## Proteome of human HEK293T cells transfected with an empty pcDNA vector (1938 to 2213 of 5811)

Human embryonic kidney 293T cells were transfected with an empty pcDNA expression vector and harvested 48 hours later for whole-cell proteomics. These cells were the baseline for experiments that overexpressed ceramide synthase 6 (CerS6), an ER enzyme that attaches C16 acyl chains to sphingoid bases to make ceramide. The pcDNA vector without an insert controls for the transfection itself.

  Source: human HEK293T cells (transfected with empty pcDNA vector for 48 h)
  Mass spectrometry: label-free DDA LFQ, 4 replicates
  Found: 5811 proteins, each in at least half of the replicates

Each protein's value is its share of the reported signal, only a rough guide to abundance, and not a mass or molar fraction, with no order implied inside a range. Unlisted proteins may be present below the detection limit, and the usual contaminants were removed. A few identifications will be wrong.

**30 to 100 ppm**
  ATP-binding cassette sub-family B member 10, mitochondrial (ABCB10)
  Low molecular weight phosphotyrosine protein phosphatase (ACP1)
  Proteasomal ubiquitin receptor ADRM1 (ADRM1)
  Aflatoxin B1 aldehyde reductase member 2 (AKR7A2)
  Rabankyrin-5 (ANKFY1)
  Annexin A7 (ANXA7)
  Amyloid beta precursor like protein 2 (APLP2)
  MICOS complex subunit MIC26 (APOO)
  MICOS complex subunit MIC27 (APOOL)
  ADP-ribosylation factor 5 (ARF5)
  Arginase-2, mitochondrial (ARG2)
  AT-rich interactive domain-containing protein 2 (ARID2)
  Activating signal cointegrator 1 complex subunit 3 (ASCC3)
  Sodium/potassium-transporting ATPase subunit beta-1 (ATP1B1)
  Renin receptor (ATP6AP2)
  V-type proton ATPase subunit C 1 (ATP6V1C1)
  V-type proton ATPase subunit H (ATP6V1H)
  ATP synthase mitochondrial F1 complex assembly factor 1 (ATPAF1)
  Transcriptional regulator ATRX (ATRX)
  Lipid droplet-regulating VLDL assembly factor AUP1 (AUP1)
  Beta-1,4-glucuronyltransferase 1 (B4GAT1)
  Vesicle transport protein SEC20 (BNIP1)
  Bromodomain-containing protein 3 (BRD3)
  Protein BUD31 homolog (BUD31)
  Coiled-coil domain-containing protein 137 (CCDC137)
  CD63 antigen (CD63)
  Borealin (CDCA8)
  Cyclin-dependent kinase 12 (CDK12)
  CDK5 regulatory subunit-associated protein 3 (CDK5RAP3)
  Ceramide synthase 2 (CERS2)
  CGG triplet repeat-binding protein 1 (CGGBP1)
  Charged multivesicular body protein 4b (CHMP4B)
  CDGSH iron-sulfur domain-containing protein 1 (CISD1)
  Chloride channel CLIC-like protein 1 (CLCC1)
  Methylosome subunit pICln (CLNS1A)
  N-acylneuraminate cytidylyltransferase (CMAS)
  Cytochrome c oxidase assembly factor 4 homolog, mitochondrial (COA4)
  Atypical kinase COQ8A, mitochondrial (COQ8A)
  Cytochrome c oxidase subunit 7A2-like, mitochondrial (COX7A2L)
  Cleavage and polyadenylation specificity factor subunit 4 (CPSF4)
  Cysteine and glycine-rich protein 2 (CSRP2)
  C-terminal-binding protein 2 (CTBP2)
  Lysosomal protective protein (CTSA)
  Cullin-2 (CUL2)
  Cullin-3 (CUL3)
  Drebrin-like protein (DBNL)
  Protein DDI1 homolog 2 (DDI2)
  Probable ATP-dependent RNA helicase DDX28 (DDX28)
  Dihydroorotate dehydrogenase (quinone), mitochondrial (DHODH)
  2-oxoadipate dehydrogenase complex component E1 (DHTKD1)
  Dimethyladenosine transferase (DIMT1)
  DNA methyltransferase 1-associated protein 1 (DMAP1)
  Dynein axonemal assembly factor 5 (DNAAF5)
  Dynein axonemal heavy chain 5 (DNAH5)
  DnaJ homolog subfamily B member 12 (DNAJB12)
  DnaJ homolog subfamily C member 10 (DNAJC10)
  Desmocollin-2 (DSC2)
  Evolutionarily conserved signaling intermediate in Toll pathway, mitochondrial (ECSIT)
  Interferon-induced, double-stranded RNA-activated protein kinase (EIF2AK2)
  Translation initiation factor eIF2B subunit beta (EIF2B2)
  Very long chain fatty acid elongase 1 (ELOVL1)
  Elongator complex protein 1 (ELP1)
  ER membrane protein complex subunit 3 (EMC3)
  Endoplasmic reticulum membrane protein complex subunit 7 (EMC7)
  Echinoderm microtubule-associated protein-like 4 (EML4)
  Alpha-endosulfine (ENSA)
  Erbin (ERBIN)
  Endoplasmic reticulum-Golgi intermediate compartment protein 1 (ERGIC1)
  Exosome complex component RRP43 (EXOSC8)
  Exosome complex component RRP45 (EXOSC9)
  Histone-lysine N-methyltransferase EZH2 (EZH2)
  Oxaloacetate tautomerase FAHD2A, mitochondrial (FAHD2A/FAHD2B)
  Fanconi anemia group I protein (FANCI)
  NADPH:adrenodoxin oxidoreductase, mitochondrial (FDXR)
  Ferrochelatase, mitochondrial (FECH)
  Peptidyl-prolyl cis-trans isomerase FKBP5 (FKBP5)
  FUN14 domain-containing protein 2 (FUNDC2)
  RNA-binding protein FXR2 (FXR2)
  Lysosomal acid glucosylceramidase (GBA1)
  Gem-associated protein 4 (GEMIN4)
  Ribosome-releasing factor 2, mitochondrial (GFM2)
  Glutamine--fructose-6-phosphate aminotransferase [isomerizing] 1 (GFPT1)
  PDZ domain-containing protein GIPC1 (GIPC1)
  Dihydroxyacetone phosphate acyltransferase (GNPAT)
  Golgin subfamily A member 5 (GOLGA5)
  Glycerol-3-phosphate acyltransferase 1, mitochondrial (GPAM)
  General transcription factor IIF subunit 2 (GTF2F2)
  GTP-binding protein 10 (GTPBP10)
  Protein HIRA (HIRA)
  High mobility group protein 20A (HMG20A)
  Estradiol 17-beta-dehydrogenase 11 (HSD17B11)
  Putative heat shock protein HSP 90-beta 2 (HSP90AB2P)
  Heat shock 70 kDa protein 14 (HSPA14)
  Hsp70-binding protein 1 (HSPBP1)
  U3 small nucleolar ribonucleoprotein protein IMP4 (IMP4)
  Integrator complex subunit 3 (INTS3)
  Importin-9 (IPO9)
  Interferon regulatory factor 2-binding protein 2 (IRF2BP2)
  Iron-sulfur cluster assembly enzyme ISCU (ISCU)
  Isochorismatase domain-containing protein 1 (ISOC1)
  Inositol-3-phosphate synthase 1 (ISYNA1)
  Inosine triphosphate pyrophosphatase (ITPA)
  Protein IWS1 homolog (IWS1)
  Histone acetyltransferase KAT7 (KAT7)
  Lysine-specific demethylase 2A (KDM2A)
  Kinase D-interacting substrate of 220 kDa (KIDINS220)
  Kinesin-like protein KIF20A (KIF20A)
  KIF-binding protein (KIFBP)
  Kinesin light chain 1 (KLC1)
  Kynurenine--oxoglutarate transaminase 3 (KYAT3)
  L-2-hydroxyglutarate dehydrogenase, mitochondrial (L2HGDH)
  La-related protein 7 (LARP7)
  LIM and SH3 domain protein 1 (LASP1)
  Protein lin-7 homolog C (LIN7C)
  Lysophosphatidylcholine acyltransferase 1 (LPCAT1)
  Lysophosphatidylcholine acyltransferase 2 (LPCAT2)
  Leucine-rich repeat-containing protein 40 (LRRC40)
  U6 snRNA-associated Sm-like protein LSm2 (LSM2)
  Mitotic spindle assembly checkpoint protein MAD1 (MAD1L1)
  Melanoma-associated antigen D2 (MAGED2)
  Dolichyl-diphosphooligosaccharide--protein glycosyltransferase subunit MAGT1 (MAGT1)
  Dual specificity mitogen-activated protein kinase kinase 1 (MAP2K1)
  MAP7 domain-containing protein 3 (MAP7D3)
  Methionine adenosyltransferase 2 subunit beta (MAT2B)
  Methyl-CpG-binding domain protein 3 (MBD3)
  Methylcrotonoyl-CoA carboxylase subunit alpha, mitochondrial (MCCC1)
  Mini-chromosome maintenance complex-binding protein (MCMBP)
  Mitochondrial fission factor (MFF)
  Mitochondrial pyruvate carrier 2 (MPC2)
  M-phase phosphoprotein 8 (MPHOSPH8)
  Methylthioribose-1-phosphate isomerase (MRI1)
  Large ribosomal subunit protein uL2m (MRPL2)
  Large ribosomal subunit protein bL27m (MRPL27)
  Large ribosomal subunit protein mL55 (MRPL55)
  Small ribosomal subunit protein uS10m (MRPS10)
  Small ribosomal subunit protein uS11m (MRPS11)
  Small ribosomal subunit protein uS14m (MRPS14)
  Small ribosomal subunit protein bS1m (MRPS28)
  Mitochondrial amidoxime-reducing component 1 (MTARC1)
  Translation initiation factor IF-2, mitochondrial (MTIF2)
  c-Myc-binding protein (MYCBP)
  Myelin expression factor 2 (MYEF2)
  Unconventional myosin-Id (MYO1D)
  NAD kinase 2, mitochondrial (NADK2)
  Nuclear cap-binding protein subunit 3 (NCBP3)
  NADH dehydrogenase [ubiquinone] 1 alpha subcomplex subunit 2 (NDUFA2)
  NADH dehydrogenase [ubiquinone] 1 beta subcomplex subunit 4 (NDUFB4)
  NADH dehydrogenase [ubiquinone] iron-sulfur protein 4, mitochondrial (NDUFS4)
  Protein NipSnap homolog 3A (NIPSNAP3A)
  Nucleoside diphosphate kinase B (NME2)
  Nucleoside diphosphate kinase 3 (NME3)
  Nitric oxide-associated protein 1 (NOA1)
  Nucleolar protein 8 (NOL8)
  Nitric oxide synthase-interacting protein (NOSIP)
  Neuroplastin (NPTN)
  Nardilysin (NRDC)
  Cytosolic 5'-nucleotidase 3A (NT5C3A)
  5'-nucleotidase domain-containing protein 1 (NT5DC1)
  Nucleoporin Nup37 (NUP37)
  Nucleoporin p58/p45 (NUP58)
  Platelet-activating factor acetylhydrolase IB subunit alpha1 (PAFAH1B3)
  p21-activated protein kinase-interacting protein 1 (PAK1IP1)
  Poly(A) polymerase alpha (PAPOLA)
  Poly(A)-specific ribonuclease PARN (PARN)
  Pericentriolar material 1 protein (PCM1)
  Phosducin-like protein 3 (PDCL3)
  Protein pelota homolog (PELO)
  Xaa-Pro dipeptidase (PEPD)
  Peroxisomal biogenesis factor 19 (PEX19)
  GPI-anchor transamidase component PIGS (PIGS)
  Protein PML (PML)
  Peptidyl-prolyl cis-trans isomerase E (PPIE)
  Peptidyl-prolyl cis-trans isomerase-like 4 (PPIL4)
  Neurabin-1 (PPP1R9A)
  Serine/threonine-protein phosphatase 6 regulatory subunit 3 (PPP6R3)
  Protein regulator of cytokinesis 1 (PRC1)
  Pre-mRNA-splicing factor 38A (PRPF38A)
  Pre-mRNA-splicing factor 38B (PRPF38B)
  Proteasome subunit beta type-6 (PSMB6)
  26S proteasome non-ATPase regulatory subunit 8 (PSMD8)
  26S proteasome non-ATPase regulatory subunit 9 (PSMD9)
  Proteasome inhibitor PI31 subunit (PSMF1)
  Polypyrimidine tract-binding protein 2 (PTBP2)
  Pumilio homolog 1 (PUM1)
  Pyrroline-5-carboxylate reductase 3 (PYCR3)
  Glycogen phosphorylase, brain form (PYGB)
  Partner of Y14 and mago (PYM1)
  Queuine tRNA-ribosyltransferase accessory subunit 2 (QTRT2)
  Ras-related protein Rab-18 (RAB18)
  Rab3 GTPase-activating protein catalytic subunit (RAB3GAP1)
  Rab3 GTPase-activating protein non-catalytic subunit (RAB3GAP2)
  Rac GTPase-activating protein 1 (RACGAP1)
  Ras-related protein Ral-A (RALA)
  Ran-binding protein 3 (RANBP3)
  Ras-related protein Rap-1A (RAP1A)
  Probable RNA-binding protein 19 (RBM19)
  RNA-binding protein 42 (RBM42)
  RCC1-like G exchanging factor-like protein (RCC1L)
  Rho-related GTP-binding protein RhoG (RHOG)
  Regulator of microtubule dynamics protein 1 (RMDN1)
  Regulator of microtubule dynamics protein 3 (RMDN3)
  Ribonuclease P protein subunit p30 (RPP30)
  Regulation of nuclear pre-mRNA domain-containing protein 1B (RPRD1B)
  Reticulon-1 (RTN1)
  Deoxynucleoside triphosphate triphosphohydrolase SAMHD1 (SAMHD1)
  Small COPII coat GTPase SAR1A (SAR1A)
  Protein SCAF11 (SCAF11)
  Saccharopine dehydrogenase-like oxidoreductase (SCCPDH)
  Protein SDA1 homolog (SDAD1)
  Protein transport protein Sec16A (SEC16A)
  Sentrin-specific protease 3 (SENP3)
  Splicing factor 3B subunit 5 (SF3B5)
  Sigma non-opioid intracellular receptor 1 (SIGMAR1)
  Excitatory amino acid transporter 1 (SLC1A3)
  Electrogenic aspartate/glutamate antiporter SLC25A12, mitochondrial (SLC25A12)
  Equilibrative nucleoside transporter 1 (SLC29A1)
  Slit homolog 2 protein (SLIT2)
  SWI/SNF-related matrix-associated actin-dependent regulator of chromatin subfamily D member 1 (SMARCD1)
  SWI/SNF-related matrix-associated actin-dependent regulator of chromatin subfamily D member 2 (SMARCD2)
  Sorting nexin-5 (SNX5)
  Sorting nexin-6 (SNX6)
  Sterol O-acyltransferase 1 (SOAT1)
  Sepiapterin reductase (SPR)
  SPRY domain-containing protein 4 (SPRYD4)
  Serine palmitoyltransferase 2 (SPTLC2)
  Translocon-associated protein subunit gamma (SSR3)
  Syntaxin-5 (STX5)
  Syntaxin-7 (STX7)
  Nesprin-1 (SYNE1)
  Tubulin-specific chaperone E (TBCE)
  Tudor and KH domain-containing protein (TDRKH)
  Testis-expressed protein 264 (TEX264)
  Dimethyladenosine transferase 1, mitochondrial (TFB1M)
  THO complex subunit 7 (THOC7)
  Thimet oligopeptidase (THOP1)
  Mitochondrial import inner membrane translocase subunit Tim10 (TIMM10)
  Mitochondrial import inner membrane translocase subunit Tim23 (TIMM23/TIMM23B)
  Mitochondrial import inner membrane translocase subunit Tim8 B (TIMM8B)
  Complex I assembly factor TIMMDC1, mitochondrial (TIMMDC1)
  TIP41-like protein (TIPRL)
  Transmembrane emp24 domain-containing protein 4 (TMED4)
  Transmembrane protein 126A (TMEM126A)
  Transmembrane protein 205 (TMEM205)
  Transmembrane protein 70, mitochondrial (TMEM70)
  Protein O-mannosyl-transferase TMTC3 (TMTC3)
  Thioredoxin-related transmembrane protein 2 (TMX2)
  Mitochondrial import receptor subunit TOM7 homolog (TOMM7)
  TOX high mobility group box family member 4 (TOX4)
  Tumor protein D52 (TPD52)
  Transcription intermediary factor 1-alpha (TRIM24)
  Thyroid receptor-interacting protein 6 (TRIP6)
  Translin-associated protein X (TSNAX)
  Titin (TTN)
  Twinfilin-1 (TWF1)
  Twinfilin-2 (TWF2)
  Gamma-taxilin (TXLNG)
  Ubiquitin-conjugating enzyme E2 D3 (UBE2D3/UBE2D2)
  Ubiquitin-conjugating enzyme E2 G2 (UBE2G2)
  (E3-independent) E2 ubiquitin-conjugating enzyme (UBE2O)
  Ubiquitin-like protein 5 (UBL5)
  UBX domain-containing protein 4 (UBXN4)
  Unhealthy ribosome biogenesis protein 2 homolog (URB2)
  Ubiquitin carboxyl-terminal hydrolase 9X (USP9X)
  Something about silencing protein 10 (UTP3)
  Protein virilizer homolog (VIRMA)
  Vacuolar protein sorting-associated protein 16 homolog (VPS16)
  WD repeat and HMG-box DNA-binding protein 1 (WDHD1)
  Protein Wiz (WIZ)
  Pre-mRNA-splicing regulator WTAP (WTAP)
  DNA repair protein complementing XP-C cells (XPC)
  Exportin-T (XPOT)
  Zinc finger CCCH domain-containing protein 13 (ZC3H13)
  Zinc finger MYM-type protein 3 (ZMYM3)
  Zinc finger protein 280C (ZNF280C)
  Zinc finger protein 346 (ZNF346)
  Protein ZNRD2 (ZNRD2)